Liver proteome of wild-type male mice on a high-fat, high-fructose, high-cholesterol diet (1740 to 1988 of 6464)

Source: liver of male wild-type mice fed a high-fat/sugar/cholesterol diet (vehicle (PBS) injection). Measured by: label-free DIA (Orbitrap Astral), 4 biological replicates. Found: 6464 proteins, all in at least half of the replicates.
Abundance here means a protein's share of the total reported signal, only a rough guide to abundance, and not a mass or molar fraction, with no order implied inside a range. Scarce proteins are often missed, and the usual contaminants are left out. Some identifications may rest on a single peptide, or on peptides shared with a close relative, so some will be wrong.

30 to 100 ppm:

| gene | protein |
| --- | --- |
| Aacs | Acetoacetyl-CoA synthetase |
| Aarsd1 | Alanyl-tRNA editing protein Aarsd1 |
| Abca6 | ATP-binding cassette sub-family A member 6 |
| Abcc6 | ATP-binding cassette sub-family C member 6 |
| Abcf1 | ATP-binding cassette sub-family F member 1 |
| Abcg5 | ATP-binding cassette sub-family G member 5 |
| Acnat1 | Acyl-coenzyme A amino acid N-acyltransferase 1 |
| Acot8 | Acyl-coenzyme A thioesterase 8 |
| Acsf3 | Malonate--CoA ligase ACSF3, mitochondrial |
| Add3 | Gamma-adducin |
| Afg3l2 | Mitochondrial inner membrane m-AAA protease component AFG3L2 |
| Agpat3 | 1-acyl-sn-glycerol-3-phosphate acyltransferase gamma |
| Akap1 | A-kinase anchor protein 1, mitochondrial |
| Alg5 | Dolichyl-phosphate beta-glucosyltransferase |
| Amy2a5 | Pancreatic alpha-amylase 2a5 |
| Aox1 | Aldehyde oxidase 1 |
| Apmap | Adipocyte plasma membrane-associated protein |
| Apoc2 | Apolipoprotein C-II |
| Arf6 | ADP-ribosylation factor 6 |
| Arhgdib | Rho GDP-dissociation inhibitor 2 |
| Arpc1a | Actin-related protein 2/3 complex subunit 1A |
| Atp6v1e1 | V-type proton ATPase subunit E 1 |
| Aup1 | Lipid droplet-regulating VLDL assembly factor AUP1 |
| Bnip1 | Vesicle transport protein SEC20 |
| C8g | Complement component C8 gamma chain |
| Ca8 | Carbonic anhydrase-related protein |
| Cacybp | Calcyclin-binding protein |
| Capn1 | Calpain-1 catalytic subunit |
| Capns1 | Calpain small subunit 1 |
| Cast | Calpastatin |
| Ccdc124 | Coiled-coil domain-containing protein 124 |
| Cd1d1 | Antigen-presenting glycoprotein CD1d1 |
| Cdk5rap3 | CDK5 regulatory subunit-associated protein 3 |
| Cfb | Complement factor B |
| Chmp4b | Charged multivesicular body protein 4b |
| Clip1 | CAP-Gly domain-containing linker protein 1 |
| Cmah | Cytidine monophosphate-N-acetylneuraminic acid hydroxylase |
| Cnn3 | Calponin-3 |
| Coa6 | Cytochrome c oxidase assembly factor 6 homolog |
| Commd4 | COMM domain-containing protein 4 |
| Cops2 | COP9 signalosome complex subunit 2 |
| Cops6 | COP9 signalosome complex subunit 6 |
| Cops7a | COP9 signalosome complex subunit 7a |
| Cops8 | COP9 signalosome complex subunit 8 |
| Coq6 | Ubiquinone biosynthesis monooxygenase COQ6, mitochondrial |
| Coro1a | Coronin-1A |
| Cpped1 | Serine/threonine-protein phosphatase CPPED1 |
| Cryl1 | Lambda-crystallin homolog |
| Cryzl2 | Quinone oxidoreductase-like protein 2 |
| Csnk2a1 | Casein kinase II subunit alpha |
| Csnk2b | Casein kinase II subunit beta |
| Cuta | Protein CutA |
| Cxadr | Coxsackievirus and adenovirus receptor homolog |
| Cyp2c67 | Cytochrome P450, family 2, subfamily c, polypeptide 67 |
| Cyp3a25 | Cytochrome P450 3A25 |
| Dap | Death-associated protein 1 |
| Ddx56 | Probable ATP-dependent RNA helicase DDX56 |
| Dek | Protein DEK |
| Derl1 | Derlin-1 |
| Dmac1 | Distal membrane-arm assembly complex protein 1 |
| Dnajc13 | DnaJ heat shock protein family (Hsp40) member C13 |
| Dpm1 | Dolichol-phosphate mannosyltransferase subunit 1 |
| Dtx3l | E3 ubiquitin-protein ligase DTX3L |
| Dync1li1 | Cytoplasmic dynein 1 light intermediate chain 1 |
| Ecm1 | Extracellular matrix protein 1 |
| Eif4g2 | Eukaryotic translation initiation factor 4 gamma 2 |
| Eif4g3 | Eukaryotic translation initiation factor 4 gamma 3 |
| Eif5b | Eukaryotic translation initiation factor 5B |
| Emc2 | ER membrane protein complex subunit 2 |
| Eno3 | Beta-enolase |
| Enpep | Glutamyl aminopeptidase |
| Ero1a | ERO1-like protein alpha |
| Esrp2 | Epithelial splicing regulatory protein 2 |
| Eva1a | Protein eva-1 homolog A |
| Fads6 | Fatty acid desaturase 6 |
| Fcgrt | IgG receptor FcRn large subunit p51 |
| Fkbp11 | Peptidyl-prolyl cis-trans isomerase FKBP11 |
| Gas2 | Growth arrest-specific protein 2 |
| Gba1 | Lysosomal acid glucosylceramidase |
| Gcn1 | Stalled ribosome sensor GCN1 |
| Gdi1 | Rab GDP dissociation inhibitor alpha |
| Ggact | Gamma-glutamylaminecyclotransferase |
| Gmppa | Mannose-1-phosphate guanylyltransferase regulatory subunit alpha |
| Gna11 | Guanine nucleotide-binding protein subunit alpha-11 |
| Gnai2 | Guanine nucleotide-binding protein G(i) subunit alpha-2 |
| Gnas | Guanine nucleotide-binding protein G(s) subunit alpha isoforms XLas |
| Gnb1 | Guanine nucleotide-binding protein G(I)/G(S)/G(T) subunit beta-1 |
| Gps1 | COP9 signalosome complex subunit 1 |
| Hdgfl2 | Hepatoma-derived growth factor-related protein 2 |
| Hdhd2 | Haloacid dehalogenase-like hydrolase domain-containing protein 2 |
| Hexb | Beta-hexosaminidase subunit beta |
| Hp1bp3 | Heterochromatin protein 1-binding protein 3 |
| Hpgd | 15-hydroxyprostaglandin dehydrogenase [NAD(+)] |
| Hspb1 | Heat shock protein beta-1 |
| Icam1 | Intercellular adhesion molecule 1 |
| Ier3ip1 | Immediate early response 3-interacting protein 1 |
| Ifi47 | GTP-binding protein |
| Igfbp7 | Insulin-like growth factor-binding protein 7 |
| Ikbkb | Inhibitor of nuclear factor kappa-B kinase subunit beta |
| Irf3 | Interferon regulatory factor 3 |
| Isca2 | Iron-sulfur cluster assembly 2 homolog, mitochondrial |
| Itih1 | Inter-alpha-trypsin inhibitor heavy chain H1 |
| Itih2 | Inter-alpha-trypsin inhibitor heavy chain H2 |
| Larp1 | La-related protein 1 |
| Larp4 | La-related protein 4 |
| Ldlr | Low-density lipoprotein receptor |
| Lgals3bp | Galectin-3-binding protein |
| Lgmn | Legumain |
| Lgr5 | Leucine-rich repeat-containing G-protein coupled receptor 5 |
| Lipa | Lysosomal acid lipase/cholesteryl ester hydrolase |
| Lmtk3 | Serine/threonine-protein kinase LMTK3 |
| Lpp | Lipoma-preferred partner homolog |
| Lrg1 | Leucine-rich HEV glycoprotein |
| Lsm3 | U6 snRNA-associated Sm-like protein LSm3 |
| Lsm6 | U6 snRNA-associated Sm-like protein LSm6 |
| Lsm7 | U6 snRNA-associated Sm-like protein LSm7 |
| Lsm8 | U6 snRNA-associated Sm-like protein LSm8 |
| Lyrm4 | LYR motif-containing protein 4 |
| Lyz2 | Lysozyme C-2 |
| Maip1 | m-AAA protease-interacting protein 1, mitochondrial |
| Man1a1 | Mannosyl-oligosaccharide 1,2-alpha-mannosidase IA |
| Man2b1 | Lysosomal alpha-mannosidase |
| Map2k2 | Dual specificity mitogen-activated protein kinase kinase 2 |
| Map3k5 | Mitogen-activated protein kinase kinase kinase 5 |
| Mapk15 | Mitogen-activated protein kinase 15 |
| Mapkbp1 | Mitogen-activated protein kinase-binding protein 1 |
| Mgll | Monoglyceride lipase |
| Mocs1 | Molybdenum cofactor biosynthesis protein 1 |
| Mrps16 | Small ribosomal subunit protein bS16m |
| Mrps22 | Small ribosomal subunit protein mS22 |
| Mrps33 | Small ribosomal subunit protein mS33 |
| Mrrf | Ribosome-recycling factor, mitochondrial |
| Msrb1 | Methionine-R-sulfoxide reductase B1 |
| Mtfp1 | Mitochondrial fission process protein 1 |
| Mtx2 | Metaxin-2 |
| Mybbp1a | Myb-binding protein 1A |
| Myl1 | Myosin light chain 1/3, skeletal muscle isoform |
| Myo15a | Unconventional myosin-XV |
| Myo1c | Unconventional myosin-Ic |
| Naa15 | N-alpha-acetyltransferase 15, NatA auxiliary subunit |
| Nap1l1 | Nucleosome assembly protein 1-like 1 |
| Ndufa3 | NADH dehydrogenase [ubiquinone] 1 alpha subcomplex subunit 3 |
| Ndufaf4 | NADH dehydrogenase [ubiquinone] 1 alpha subcomplex assembly factor 4 |
| Nfia | Nuclear factor 1 A-type |
| Nmral1 | NmrA-like family domain-containing protein 1 |
| Nop58 | Nucleolar protein 58 |
| Npepps | Puromycin-sensitive aminopeptidase |
| Nras | GTPase NRas |
| Nsf | Vesicle-fusing ATPase |
| Nudcd2 | NudC domain-containing protein 2 |
| Nudt19 | Acyl-coenzyme A diphosphatase NUDT19 |
| Nudt5 | ADP-sugar pyrophosphatase |
| Nutf2 | Nuclear transport factor 2 |
| Pafah2 | Platelet-activating factor acetylhydrolase 2, cytoplasmic |
| Pdcd4 | Programmed cell death protein 4 |
| Pef1 | Peflin |
| Pex5 | Peroxisomal targeting signal 1 receptor |
| Pfdn2 | Prefoldin subunit 2 |
| Phf5a | PHD finger-like domain-containing protein 5A |
| Pitrm1 | Presequence protease, mitochondrial |
| Plaa | Phospholipase A-2-activating protein |
| Pnpt1 | Polyribonucleotide nucleotidyltransferase 1, mitochondrial |
| Poldip2 | Polymerase delta-interacting protein 2 |
| Pon2 | Serum paraoxonase/arylesterase 2 |
| Ppcs | Phosphopantothenate--cysteine ligase |
| Ppm1a | Protein phosphatase 1A |
| Ppp1cb | Serine/threonine-protein phosphatase PP1-beta catalytic subunit |
| Ppp1r14a | Protein phosphatase 1 regulatory subunit 14A |
| Prkar1a | cAMP-dependent protein kinase type I-alpha regulatory subunit |
| Proc | Vitamin K-dependent protein C |
| Prrc1 | Protein PRRC1 |
| Prss3b | trypsin |
| Psmb10 | Proteasome subunit beta type-10 |
| Psme3 | Proteasome activator complex subunit 3 |
| Ptpn6 | Tyrosine-protein phosphatase non-receptor type 6 |
| Pts | 6-pyruvoyl tetrahydrobiopterin synthase |
| Puf60 | Poly(U)-binding-splicing factor PUF60 |
| Pym1 | Partner of Y14 and mago |
| Q8VE95 | UPF0598 protein C8orf82 homolog |
| QNG1 | Queuosine 5'-phosphate N-glycosylase/hydrolase |
| Rab32 | Ras-related protein Rab-32 |
| Rab6a | Ras-related protein Rab-6A |
| Rab9a | Ras-related protein Rab-9A |
| Rabggta | Geranylgeranyl transferase type-2 subunit alpha |
| Raly | RNA-binding protein Raly |
| Rbbp9 | Serine hydrolase RBBP9 |
| Rbm39 | RNA-binding protein 39 |
| Rbm47 | RNA-binding protein 47 |
| Rcc1 | Regulator of chromosome condensation |
| Rdh16f2 | Cis-retinol/3alpha hydroxysterol short-chain dehydrogenase-like protein |
| Rhot1 | Mitochondrial Rho GTPase 1 |
| Rigi | Antiviral innate immune response receptor RIG-I |
| Rtn3 | Reticulon-3 |
| Sat2 | Thialysine N-epsilon-acetyltransferase |
| Sbds | Ribosome maturation protein SBDS |
| Scfd1 | Sec1 family domain-containing protein 1 |
| Sdhd | Succinate dehydrogenase [ubiquinone] cytochrome b small subunit, mitochondrial |
| Sec61g | Protein transport protein Sec61 subunit gamma |
| Serpinf2 | Alpha-2-antiplasmin |
| Serping1 | Plasma protease C1 inhibitor |
| Sf3a3 | Splicing factor 3A subunit 3 |
| Sfxn5 | Sideroflexin-5 |
| Sgpl1 | Sphingosine-1-phosphate lyase 1 |
| Slc25a12 | Electrogenic aspartate/glutamate antiporter SLC25A12, mitochondrial |
| Slc26a1 | Sulfate anion transporter 1 |
| Slirp | SRA stem-loop-interacting RNA-binding protein, mitochondrial |
| Snap23 | Synaptosomal-associated protein 23 |
| Sntb1 | Beta-1-syntrophin |
| Spcs2 | Signal peptidase complex subunit 2 |
| Srp14 | Signal recognition particle 14 kDa protein |
| Srrm2 | Serine/arginine repetitive matrix protein 2 |
| Srsf5 | Serine/arginine-rich splicing factor 5 |
| Ssu72 | RNA polymerase II subunit A C-terminal domain phosphatase SSU72 |
| Stx12 | Syntaxin-12 |
| Sugct | Succinyl-CoA:glutarate CoA-transferase |
| Surf4 | Surfeit locus protein 4 |
| Syap1 | Synapse-associated protein 1 |
| Taco1 | Translational activator of cytochrome c oxidase 1 |
| Taok3 | Serine/threonine-protein kinase TAO3 |
| Tars3 | Threonine--tRNA ligase 2, cytoplasmic |
| Tbcel | Tubulin-specific chaperone cofactor E-like protein |
| Tcirg1 | V-type proton ATPase subunit a |
| Tdrd7 | Tudor domain-containing protein 7 |
| Them4 | Acyl-coenzyme A thioesterase THEM4 |
| Timm10 | Mitochondrial import inner membrane translocase subunit Tim10 |
| Tjp1 | Tight junction protein 1 |
| Tmbim6 | Bax inhibitor 1 |
| Tmx1 | Thioredoxin-related transmembrane protein 1 |
| Tomm20 | Mitochondrial import receptor subunit TOM20 homolog |
| Tomm40 | Mitochondrial import receptor subunit TOM40 homolog |
| Top1 | DNA topoisomerase 1 |
| Tor1aip1 | Torsin-1A-interacting protein 1 |
| Trmt112 | Multifunctional methyltransferase subunit TRM112-like protein |
| Tsc22d1 | TSC22 domain family protein 1 |
| Tuba1c | Tubulin alpha-1C chain |
| Ube2i | SUMO-conjugating enzyme UBC9 |
| Ubxn1 | UBX domain-containing protein 1 |
| Uchl5 | Ubiquitin carboxyl-terminal hydrolase isozyme L5 |
| Ugt1a6b | UDP-glucuronosyltransferase |
| Umps | Uridine 5'-monophosphate synthase |
| Uqcr11 | Cytochrome b-c1 complex subunit 10 |
| Vac14 | Protein VAC14 homolog |
| Vma21 | Vacuolar ATPase assembly integral membrane protein Vma21 |
| Vnn1 | Pantetheinase |
| Vps35l | VPS35 endosomal protein-sorting factor-like |
| Wasf2 | Actin-binding protein WASF2 |
| Xpnpep1 | Xaa-Pro aminopeptidase 1 |
| Ykt6 | Synaptobrevin homolog YKT6 |
| Zmpste24 | CAAX prenyl protease 1 homolog |